## Zebrafish embryo metabolites (positive-ion mode) after 5 nM rotenone

Zebrafish embryos at 48 h post-fertilization were exposed for 6 h to 5 nM rotenone or to vehicle (DMSO), then pooled and extracted in 80% methanol. Rotenone inhibits mitochondrial respiratory Complex I, forcing cells toward glycolysis and raising NADH. At this dose the embryos show visible yolk changes.

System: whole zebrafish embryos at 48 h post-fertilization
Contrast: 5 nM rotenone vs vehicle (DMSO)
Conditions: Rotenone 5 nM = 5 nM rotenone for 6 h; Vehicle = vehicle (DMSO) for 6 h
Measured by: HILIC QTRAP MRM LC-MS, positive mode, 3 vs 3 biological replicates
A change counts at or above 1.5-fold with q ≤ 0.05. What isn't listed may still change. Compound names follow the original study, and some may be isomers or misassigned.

Of 118 compounds tested, 13 were higher and 8 lower in “Rotenone 5 nM” than in “Vehicle”.

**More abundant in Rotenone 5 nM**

| Compound | Factor | q |
| --- | --- | --- |
| Sarcosine | 4.7-fold | 0.004 |
| Thymidine | 4.7-fold | 0.03 |
| Cytidine | 2.9-fold | 0.03 |
| Proline | 2.3-fold | 0.004 |
| Acetylcarnitine | 2.3-fold | 0.001 |
| Threonine | 2.1-fold | 0.01 |
| Serine | 2-fold | 0.006 |
| CAR 2:0 | 2-fold | 0.007 |
| Isoleucine | 1.6-fold | 0.01 |
| Valine | 1.6-fold | 0.03 |
| Leucine | 1.6-fold | 0.03 |
| beta-Alanine | 1.5-fold | 0.04 |
| N-Acetylmethionine | 1.5-fold | 0.03 |

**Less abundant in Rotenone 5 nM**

| Molecule | Factor | q |
| --- | --- | --- |
| Butyrylcarnitine | 3.4-fold | 0.0003 |
| Inosine | 2.6-fold | 0.01 |
| Carnitine | 2.6-fold | 0.0005 |
| CAR 16:0 | 2-fold | 0.01 |
| CAR 18:0 | 1.9-fold | 0.007 |
| CAR 17:0 | 1.8-fold | 0.04 |
| Valerylcarnitine | 1.7-fold | 0.006 |
| CAR 18:1 | 1.5-fold | 0.02 |

Rotenone itself is strongly detected in the treated embryos. Acetylcarnitine rises while free carnitine and long-chain acylcarnitines fall, suggesting disturbed mitochondrial fatty acid oxidation. Branched-chain amino acids, serine, threonine and proline are modestly higher. The embryos were visibly affected, so general toxicity may contribute.